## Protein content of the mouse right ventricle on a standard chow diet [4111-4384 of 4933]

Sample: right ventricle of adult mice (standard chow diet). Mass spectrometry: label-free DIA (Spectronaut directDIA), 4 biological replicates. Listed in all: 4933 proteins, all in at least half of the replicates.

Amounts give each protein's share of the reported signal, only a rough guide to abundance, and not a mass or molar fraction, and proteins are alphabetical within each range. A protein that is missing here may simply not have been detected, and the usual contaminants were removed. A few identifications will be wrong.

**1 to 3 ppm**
Adamtsl4
Adcy9
Agfg2
Aida
Alox12
Anapc1
Angel2
Angptl2
Ankfy1
Ankzf1
Aox1
Apbb2
Apob
Arfrp1
Arhgap6
Arhgef15
Arrb1
Atg16l1
Bcas2
Bcas3
Bche
Bcl2l1
Bin2
Bloc1s3
Bloc1s4
Bloc1s5
Bod1l
Btd
Cab39l
Camk2b
Capn7
Casp7
Casp8
Ccdc150
Ccdc9b
Ccpg1
Cd82
Cdc16
Cdk2
Cdkl4
Cep131
Ciao2b
Cnot11
Cnot9
Cnpy4
Commd7
Commd8
Cops7b
Coro2b
Cpn1
Cpsf1
Cpsf3
Crocc
Cstf3
Ctla2a
Ctnnbl1
Cuedc1
Cul4b
Cybb
Cyria
Ddrgk1
Ddx28
Dgkz
Diaph1
Dipk2a
Dnajc13
Dock7
Dohh
Dstyk
Dtnbp1
Dtx3l
Eif2b1
Eif4g3
Elp4
Entpd5
Epn2
Exoc5
Exoc6
Exosc6
F12
Fam174b
Far1
Farp1
Fas
Fbxl20
Fbxo30
Fcsk
Focad
Frg1
Fsd1l
Gap43
Gde1
Gipc3
Glipr2
Gna12
Gorasp1
Gtf2f2
Gucy1a2
Gulp1
Gvin1
Hdac1
Hm13
Htra1
Ifi35
Igkv4-72
Igkv9-124
Ik
Ikbip
Irag1
Itfg2
Itgb3
Iws1
Jcad
Kcmf1
Kcnj5
Kcp
Kiaa2013
Klc4
Letmd1
Lgals3
Lgals8
Lsm14b
Map4k4
Mast2
Mbl2
Mboat7
Mia2
Mief2
Mindy2
Mpo
Mreg
Mta3
Mtx3
Mup3
Mup8
Mydgf
Myo1d
Ncald
Ncbp1
Nck2
Ndc1
Ndrg3
Nedd1
Nefm
Nelfb
Neurl2
Nfkb2
Nos3
Npl
Nr3c1
Nup43
Nup88
Ogfod3
Pacs2
Paox
Pard3b
Parp3
Parp4
Pdpk1
Pelp1
Pex3
Pglyrp2
Phospho2
Pik3ip1
Pik3r1
Pla2g12a
Pla2g15
Plcd3
Plekho2
Plod3
Plpp6
Plvap
Pnn
Pofut1
Ppp1r18
Ppp4r1
Prmt7
Ptpn1
Ptpn6
Pum2
Pygl
Pym1
Q0VG49 – Uncharacterized protein C15orf61 homolog
Q9CWU4 – UPF0690 protein C1orf52 homolog
Rabep2
Rabgap1
Ranbp10
Ranbp9
Rap1gap2
Rapgef1
Raver1
Rbbp5
Rbm10
Rbm17
Rbm22
Rbm42
Reep1
Rgl2
Rgn
Rint1
Ripor1
Rp2
Rpia
Rpl37a
Sacs
Sbk1
Scaf4
Scpep1
Sdf2
Sec31b
Seh1l
Septin10
Sfxn5
Sh2d4a
Sh3bgrl2
Shoc2
Skic8
Slc1a5
Slc25a35
Slc2a3
Slc4a7
Smpd4
Smpdl3a
Snap91
Snrnp40
Sphk2
Spryd7
Srek1
Stag2
Stam2
Stk10
Stk38l
Stx5
Taok1
Tap1
Tap2
Tbc1d22a
Tdrkh
Tecpr1
Th
Tmcc1
Tmem129
Tmem87a
Tmtc3
Tom1l1
Tpcn1
Tpd52l1
Trafd1
Trex1
Trim47
Trim7
Tsc2
Uap1
Uba5
Ube2j1
Ublcp1
Ubr1
Ubr2
Ulk3
Vipas39
Vma22
Washc2
Wbp11
Wdr13
Wipi2
Xpo5
Yap1
Yy1
Zbtb20
Zc3hc1
Zdhhc5
Zfr
Znf326
Zzef1